Title: SAOUHSC_00249, ABC transporter domain-containing protein in Staphylococcus aureus

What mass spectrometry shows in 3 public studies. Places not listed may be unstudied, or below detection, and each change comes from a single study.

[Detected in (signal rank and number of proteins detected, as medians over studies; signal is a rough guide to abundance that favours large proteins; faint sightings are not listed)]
* cultured cells — no. 870 of 1600 (2 studies, 760 to 980)

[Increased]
* Staphylococcus aureus USA300 JE2 strains grown in Mueller-Hinton broth; monensin-resistant mutant 1 vs susceptible parent strain: 1.6-fold (n=2)
* Staphylococcus aureus USA300 JE2 strains grown in Mueller-Hinton broth; monensin-resistant mutant 2 vs susceptible parent strain: 1.6-fold (n=2)

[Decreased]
* Staphylococcus aureus USA300 JE2 strains grown in Mueller-Hinton broth; monensin-resistant mutant 3 vs susceptible parent strain: 1.5-fold (n=2)